Title: EXTL2 – Exostosin like glycosyltransferase 2, Canis lupus [J9P983]

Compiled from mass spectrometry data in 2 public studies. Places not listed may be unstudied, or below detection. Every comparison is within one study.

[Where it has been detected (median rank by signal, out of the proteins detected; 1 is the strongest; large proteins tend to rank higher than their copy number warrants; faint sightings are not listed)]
- cerebrospinal fluid: no. 220 of 1000 (1 study)
- endothelial colony-forming cells: no. 4200 of 7200 (1 study)

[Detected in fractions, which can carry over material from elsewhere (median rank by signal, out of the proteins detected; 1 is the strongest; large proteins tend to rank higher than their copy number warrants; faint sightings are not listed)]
- cerebrospinal fluid, SEC fraction 5: no. 110 of 1200 (1 study)
- cerebrospinal fluid, SEC fraction 4: no. 200 of 1100 (1 study)
- cerebrospinal fluid, depleted of abundant proteins: no. 210 of 1100 (1 study)

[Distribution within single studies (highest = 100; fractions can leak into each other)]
- fractions of cerebrospinal fluid: SEC fraction 5 100, SEC fraction 4 47, depleted of abundant proteins 38, whole 36, down to extracellular vesicles 10

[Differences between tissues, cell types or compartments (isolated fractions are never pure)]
- pooled cerebrospinal fluid from dogs; SEC fraction 3 (EV-enriched) vs intact CSF: 3.2× lower (n=3)
- pooled cerebrospinal fluid from dogs; SEC fraction 3 vs SEC fraction 4: 5.6× lower (n=3)
- pooled cerebrospinal fluid from dogs; SEC fraction 3 vs SEC fraction 5: 11× lower (n=3)